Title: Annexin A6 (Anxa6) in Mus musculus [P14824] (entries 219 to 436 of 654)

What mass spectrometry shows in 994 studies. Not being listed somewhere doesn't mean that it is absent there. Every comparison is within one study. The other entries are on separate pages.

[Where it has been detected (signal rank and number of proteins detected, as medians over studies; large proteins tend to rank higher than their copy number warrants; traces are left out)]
distal colon [rank 370 of 6000 (1 study)]
pancreatic ductal adenocarcinoma xenograft (Homo sapiens with Mus musculus) [rank 260 of 2800 (1 study)]
3T3-L1 adipocytes [rank 260 of 3000 (1 study)]
intestinal smooth muscle [rank 150 of 960 (1 study)]
Hoxb8-derived macrophages [rank 350 of 5100 (2 studies, 71 to 630)]
lung neutrophils [rank 310 of 4000 (2 studies, 120 to 510)]
abscess interface (Mus musculus with Staphylococcus aureus) [rank 230 of 2200 (1 study)]
granulosa cells [rank 280 of 3200 (1 study)]
proximal colon [rank 400 of 5900 (1 study)]
kidney [rank 360 of 4800 (28 studies, middle half 240 to 540)]
kidney abscess (Mus musculus with Staphylococcus aureus) [rank 240 of 2100 (1 study)]
bone marrow [rank 270 of 2600 (5 studies, 120 to 560)]
frontal cortex [rank 340 of 4200 (3 studies, 320 to 650)]
paw skin [rank 440 of 6900 (2 studies)]
humerus [rank 83 of 240 (1 study)]
neural stem cells [rank 320 of 3600 (4 studies, 59 to 1500)]
hippocampus [rank 350 of 4100 (47 studies, middle half 240 to 560)]
pancreatic beta cells [rank 290 of 2700 (2 studies, 140 to 440)]
circle of Willis [rank 350 of 4000 (1 study)]
intestine [rank 440 of 6000 (4 studies, 180 to 980)]
Neuro-2a cells [rank 410 of 5200 (4 studies, 270 to 640)]
neuroblastoma tumor [rank 520 of 8200 (2 studies, 240 to 810)]
cerebellum [rank 340 of 3500 (12 studies, middle half 270 to 490)]
cerebral microvessels [rank 280 of 2300 (1 study)]
IMG microglial cells [rank 520 of 7700 (2 studies, 430 to 600)]
dentate gyrus granule cell layer [rank 370 of 3700 (1 study)]
Y1 cells [rank 360 of 3400 (1 study)]
microglia [rank 470 of 5600 (10 studies, middle half 420 to 540)]
brainstem [rank 440 of 5000 (2 studies, 420 to 460)]
lung adenocarcinoma cells [rank 470 of 5500 (1 study)]
Hoxb8 progenitor cells [rank 440 of 4800 (1 study)]
striatum [rank 430 of 4700 (11 studies, middle half 320 to 540)]
hematopoietic progenitor cells [rank 530 of 6600 (1 study)]
olfactory bulb [rank 390 of 3600 (3 studies, 270 to 820)]
NIH-3T3 cells [rank 440 of 4300 (9 studies, middle half 160 to 490)]
astrocytes [rank 560 of 6800 (2 studies, 140 to 980)]
neural retina [rank 550 of 6200 (2 studies, 350 to 740)]
cornea [rank 220 of 1000 (2 studies, 200 to 240)]
intestinal villus [rank 220 of 1000 (1 study)]
hypothalamus [rank 450 of 3900 (9 studies, middle half 370 to 550)]
hippocampal neurons [rank 610 of 7300 (2 studies, 270 to 950)]
cerebral cortex [rank 480 of 4400 (16 studies, middle half 200 to 700)]
midbrain [rank 510 of 5100 (1 study)]
somites [rank 630 of 7500 (1 study)]
Hoxb8-FL cells [rank 380 of 2600 (1 study)]
anterior presomitic mesoderm [rank 660 of 7500 (1 study)]
posterior presomitic mesoderm [rank 670 of 7400 (1 study)]
bronchoalveolar lavage fluid [rank 350 of 1900 (2 studies, 68 to 630)]
cancer-associated fibroblasts [rank 600 of 5500 (1 study)]
pre-B cells [rank 440 of 3000 (2 studies, 410 to 480)]
immortalized macrophages [rank 480 of 3400 (2 studies, 270 to 680)]
femur [rank 510 of 3700 (2 studies, 250 to 770)]
skeletal muscle fibers [rank 320 of 1500 (3 studies, 120 to 720)]
RAW264.7 cells [rank 530 of 3800 (6 studies, 380 to 1100)]
cornea (Mus musculus with Homo sapiens) [rank 250 of 830 (1 study)]
liver endothelial cells [rank 550 of 4100 (1 study)]
cortical GFP-negative cells [rank 540 of 3900 (2 studies, 520 to 570)]
hematopoietic stem cells [rank 350 of 1500 (3 studies, 100 to 430)]
MC3T3 cells [rank 200 of 480 (1 study)]
preMegE bone marrow progenitors [rank 580 of 4200 (1 study)]
head [rank 690 of 5800 (1 study)]
nucleus accumbens [rank 380 of 1700 (4 studies, 190 to 460)]
Hepa 1-6 cells [rank 820 of 7800 (1 study)]
pluripotent stem cells [rank 780 of 7000 (1 study)]
pancreatic cancer organoids [rank 670 of 5100 (1 study)]
testis [rank 700 of 5500 (8 studies, middle half 410 to 880)]
caudate putamen [rank 370 of 1500 (1 study)]
spinal cord stem cell cultures [rank 670 of 4900 (1 study)]
ventral mesencephalon [rank 370 of 1500 (1 study)]
gastric epithelial cells [rank 640 of 4400 (1 study)]
bone marrow neutrophils [rank 590 of 3700 (4 studies, 47 to 860)]
cortical neurons (Mus musculus with West Nile virus) [rank 680 of 4800 (1 study)]
embryonic stem cells [rank 700 of 4900 (26 studies, middle half 460 to 980)]
embryo [rank 740 of 5400 (2 studies, 300 to 1200)]
dentate gyrus [rank 620 of 3800 (2 studies, 400 to 850)]
cortico-hippocampal neurons [rank 630 of 3800 (1 study)]
Ba/F3 cells [rank 720 of 4900 (3 studies, 480 to 720)]
kidney tubules [rank 810 of 6100 (2 studies, 580 to 1000)]
BV-2 cells [rank 800 of 6000 (5 studies, 440 to 1300)]
cochlea [rank 380 of 1300 (1 study)]
medial forebrain bundle [rank 400 of 1500 (1 study)]
cecal submucosal edema [rank 480 of 2100 (1 study)]
cortex [rank 620 of 3400 (4 studies, 240 to 1400)]
brain endothelial cells [rank 600 of 3100 (7 studies, 81 to 690)]
hippocampal CA pyramidal cell layer [rank 670 of 3800 (1 study)]
kidney cortex [rank 460 of 1700 (2 studies, 370 to 540)]
immortalized bone marrow-derived macrophages [rank 740 of 4400 (5 studies, 220 to 1400)]
bone marrow-derived macrophages (Mus musculus with Mycobacterium avium) [rank 520 of 2100 (1 study)]
motor cortex [rank 510 of 2100 (1 study)]
colon epithelial cells [rank 780 of 4700 (5 studies, 100 to 1700)]
MEF cells [rank 820 of 5100 (1 study)]
LLC cells [rank 840 of 5500 (1 study)]
seminal vesicle [rank 270 of 560 (1 study)]
leukemia stem cells [rank 910 of 6100 (2 studies, 700 to 1100)]
cortical neurons [rank 850 of 5200 (8 studies, middle half 720 to 1500)]
blood plasma [rank 510 of 1700 (2 studies, 450 to 560)]
mIMCD-3 cells [rank 880 of 5100 (2 studies, 710 to 1100)]
preCFU-E bone marrow progenitors [rank 830 of 4400 (1 study)]
Pfa1 cells [rank 810 of 4100 (1 study)]
medial prefrontal cortex [rank 630 of 2400 (1 study)]
intestinal crypts [rank 810 of 3800 (2 studies, 180 to 1400)]
LSK hematopoietic stem and progenitor cells [rank 520 of 1500 (1 study)]
retina [rank 740 of 3100 (15 studies, middle half 480 to 1000)]
tear fluid [rank 510 of 1300 (2 studies, 420 to 600)]
primary neurons [rank 1000 of 5000 (2 studies, 460 to 1600)]
mixed forebrain culture [rank 820 of 3300 (1 study)]
intestinal crypt (Paneth cell-enriched) [rank 450 of 1000 (1 study)]
neural progenitor cells [rank 950 of 4000 (2 studies, 340 to 1600)]
osteoclasts [rank 890 of 3400 (1 study)]
GT1-7 cells [rank 1000 of 3700 (1 study)]
inhibitory forebrain neurons [rank 1000 of 3800 (1 study)]
peripheral nerve [rank 900 of 2900 (1 study)]
hippocampal graft (Homo sapiens with Mus musculus) [rank 1500 of 7600 (1 study)]
J774A.1 cells [rank 1000 of 3200 (2 studies, 300 to 1700)]
urine [rank 650 of 1300 (2 studies, 190 to 1100)]
spermatogonia [rank 1400 of 5900 (2 studies, 220 to 2700)]
neocortex [rank 1400 of 5100 (1 study)]
renal proximal tubule cells [rank 910 of 2000 (1 study)]
reticulocytes [rank 1100 of 2500 (1 study)]
Pfa1 embryonic fibroblasts [rank 1000 of 1900 (1 study)]
colon epithelium (Mus musculus with Citrobacter rodentium) [rank 1900 of 6300 (1 study)]
ML-1 cells [rank 2100 of 7000 (1 study)]
embryonic cerebral cortex [rank 2000 of 6200 (2 studies, 1900 to 2000)]
forebrain excitatory neurons [rank 1700 of 4700 (1 study)]
mammary xenograft tumor (Homo sapiens with Mus musculus) [rank 2400 of 8100 (1 study)]
saliva [rank 1400 of 2700 (1 study)]
cerebrospinal fluid [rank 1300 of 2000 (2 studies, 1200 to 1400)]
intestinal organoids [rank 2100 of 5300 (2 studies, 1400 to 2800)]
retinal progenitor cells [rank 2000 of 4700 (1 study)]
AML12 cells [rank 1900 of 3900 (2 studies, 1600 to 2200)]
BMA3.1A7 cells [rank 2400 of 5500 (1 study)]
spermatocytes [rank 2900 of 7000 (1 study)]
KP-1 cells [rank 2200 of 3600 (1 study)]
intestinal epithelial cells [rank 3200 of 7300 (1 study)]
round spermatids [rank 3100 of 6100 (2 studies, 3000 to 3200)]
Paneth cells [rank 3100 of 4600 (1 study)]

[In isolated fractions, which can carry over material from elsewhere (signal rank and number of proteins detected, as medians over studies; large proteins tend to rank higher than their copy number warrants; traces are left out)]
T-cell blasts, exosomes [rank 4 of 3100 (1 study)]
T cells, extracellular vesicles [rank 2 of 620 (1 study)]
lung, extracellular vesicles [rank 8 of 2600 (1 study)]
T-cell blasts, T-cell immunological synaptosomes [rank 11 of 3300 (1 study)]
embryonic fibroblasts, cytoplasm [rank 14 of 2000 (1 study)]
gastrocnemius muscle, soluble fraction [rank 21 of 4300 (1 study)]
primary hepatocytes, insoluble fraction [rank 15 of 2200 (1 study)]
cytotoxic T cells, extracellular vesicles [rank 11 of 1100 (2 studies, 6 to 16)]
adipocytes, extracellular vesicles [rank 15 of 1800 (1 study)]
MC3T3-E1 cells, matrix vesicles [rank 16 of 1600 (1 study)]
pancreas, soluble fraction [rank 27 of 4000 (1 study)]
4T1 cells, small extracellular vesicles [rank 26 of 3300 (2 studies, 13 to 40)]
brain endothelial cells, extracellular vesicles [rank 35 of 4900 (1 study)]
lung, insoluble fraction [rank 26 of 2000 (1 study)]
C2C12 cells, cytoplasm [rank 52 of 6900 (1 study)]
dermal microvascular endothelial cells, extracellular vesicles [rank 44 of 3300 (1 study)]
brain and spinal cord, myelin [rank 53 of 4400 (1 study)]
skeletal muscle, cytosol [rank 32 of 1500 (1 study)]
embryonic fibroblasts, membranes [rank 52 of 3700 (1 study)]
4T1 cells, extracellular vesicles [rank 34 of 1100 (1 study)]
heart left ventricle, soluble fraction [rank 64 of 3800 (1 study)]
bone marrow, cytoplasm [rank 89 of 7300 (1 study)]
MC3T3-E1 osteoblasts, extracellular vesicles [rank 27 of 650 (1 study)]
liver, post-nuclear supernatant [rank 68 of 3800 (1 study)]
triceps brachii muscle, soluble fraction [rank 31 of 720 (1 study)]
gonadal white adipocytes, culture medium [rank 110 of 6900 (1 study)]
heart, amyloid fibrils [rank 23 of 310 (1 study)]
placenta, extracellular vesicles [rank 48 of 1200 (1 study)]
skeletal muscle, soluble fraction [rank 78 of 3100 (1 study)]
4T1 cells, microvesicles [rank 33 of 460 (1 study)]
MH-S cells, extracellular vesicles [rank 100 of 4300 (1 study)]
lung, nuclear extract [rank 140 of 7400 (1 study)]
bone marrow-derived macrophages, phagosomes [rank 77 of 2100 (1 study)]
urinary bladder, integral membranes [rank 72 of 1800 (1 study)]
spleen, amyloid fibrils [rank 18 of 77 (1 study)]
RAW264.7 cells, phagosomes [rank 110 of 2800 (1 study)]
brain, synaptoneurosomes [rank 140 of 4300 (1 study)]
kidney, extracted fraction [rank 110 of 2300 (1 study)]
liver, cytoplasm [rank 180 of 6600 (1 study)]
primary myoblasts, cytoplasm [rank 140 of 3800 (1 study)]
spinal cord, insoluble fraction [rank 150 of 3800 (1 study)]
hepatic stellate cells, cytosol [rank 140 of 3100 (1 study)]
triceps brachii muscle, myofibrillar fraction [rank 52 of 460 (1 study)]
brain, synaptic vesicles [rank 140 of 3100 (1 study)]
astrocytes, culture medium [rank 140 of 3400 (1 study)]
brain, extracellular vesicles [rank 100 of 1700 (4 studies, 56 to 120)]
lung, integral membranes [rank 120 of 2200 (1 study)]
cortical neurons, membranes [rank 120 of 1900 (1 study)]
HCA1 hepatocellular carcinoma cells, extracellular vesicles [rank 66 of 560 (1 study)]
dental epithelium, cytoplasm [rank 83 of 790 (1 study)]
mesothelial cells, cytosol [rank 190 of 4200 (1 study)]
spleen, integral membranes [rank 150 of 2200 (1 study)]
embryonic fibroblasts, chromatin gradient fraction 4 [rank 140 of 1900 (1 study)]
bone marrow-derived macrophages, extracellular vesicles [rank 97 of 830 (1 study)]
SCLC cells, extracellular vesicles [rank 170 of 2300 (1 study)]
cerebral cortex, cytosol [rank 340 of 8200 (1 study)]
striatum, synaptosomes [rank 240 of 4300 (2 studies, 210 to 280)]
small intestine, extracellular vesicles [rank 110 of 900 (1 study)]
striatum, extracellular vesicles [rank 110 of 790 (1 study)]
tail tendon, soluble fraction [rank 200 of 2600 (1 study)]
blood plasma, extracellular vesicles [rank 100 of 670 (1 study)]
hippocampus, cytosol [rank 360 of 7800 (1 study)]
induced regulatory T cells, cell surface [rank 200 of 2400 (1 study)]
cerebral cortex, synaptosomes [rank 330 of 6400 (2 studies, 170 to 490)]
lens, membranes [rank 78 of 330 (1 study)]
testis, 80S ribosomes [rank 170 of 1400 (1 study)]
brain, membranes [rank 280 of 3700 (4 studies, 130 to 380)]
cerebral cortex, synaptoneurosomes [rank 340 of 5500 (2 studies, 100 to 580)]
hippocampus, FACS-sorted mossy fiber synaptosomes [rank 230 of 2400 (1 study)]
liver, nuclear extract [rank 380 of 6500 (1 study)]
bone marrow, membranes [rank 440 of 8500 (1 study)]
hippocampus, synaptosomes [rank 300 of 3900 (6 studies, 93 to 580)]
skeletal muscle, myofibrillar fraction [rank 160 of 1100 (1 study)]
embryonic stem cells, nucleus [rank 370 of 5400 (2 studies, 270 to 470)]
mast cell intracellular traps, secretome [rank 110 of 440 (1 study)]
4T1 cells, big extracellular vesicles [rank 130 of 620 (1 study)]
brown adipose tissue, mitochondria [rank 180 of 1200 (5 studies, 63 to 340)]
striatum synaptosomes, synaptosomes [rank 270 of 2500 (1 study)]
small intestinal epithelial cells, cytosol [rank 380 of 4900 (1 study)]
dental epithelium, nucleus [rank 240 of 2000 (1 study)]
sciatic nerve, myelin [rank 170 of 1000 (1 study)]
skeletal muscle, integral membranes [rank 180 of 1100 (1 study)]